TAC3, Tachykinin-3, Homo sapiens

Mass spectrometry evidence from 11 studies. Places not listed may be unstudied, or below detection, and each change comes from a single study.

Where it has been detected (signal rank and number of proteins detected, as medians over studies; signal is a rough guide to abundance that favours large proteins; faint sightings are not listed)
* amniotic fluid; no. 430 of 1800 (1 study)
* aqueous humor; no. 400 of 780 (1 study)
* pancreatic duct-like organoids; no. 1000 of 3900 (1 study)
* WaGa cells (Homo sapiens with Merkel cell polyomavirus); no. 1300 of 4200 (1 study)
* blood serum; no. 780 of 1300 (1 study)
* PeTa cells; no. 1400 of 3700 (1 study)
* Merkel cell carcinoma xenograft tumor (Homo sapiens with Mus musculus); no. 2400 of 11000 (1 study)
* KCNR cells; no. 5800 of 8700 (1 study)

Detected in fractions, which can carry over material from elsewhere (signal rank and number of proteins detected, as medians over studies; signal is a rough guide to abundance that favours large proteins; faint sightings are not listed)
* NB-19 cells, culture medium; no. 93 of 750 (1 study)
* Kelly cells, culture medium; no. 150 of 690 (1 study)
* neuroblastoma xenograft, plasma membrane; no. 670 of 4400 (1 study)

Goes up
* about 26 weeks vs about 20 weeks of gestation — albumin-depleted amniotic fluid from pregnant women — 4.1× (n=7)
* TA shRNA knockdown vs no knockdown, both with doxycycline for 9 days — human WaGa Merkel cell carcinoma cells — 2.1× (n=3)
* TA shRNA knockdown vs wild type (10 days) — human WaGa Merkel cell carcinoma cells — 3.1× (n=3)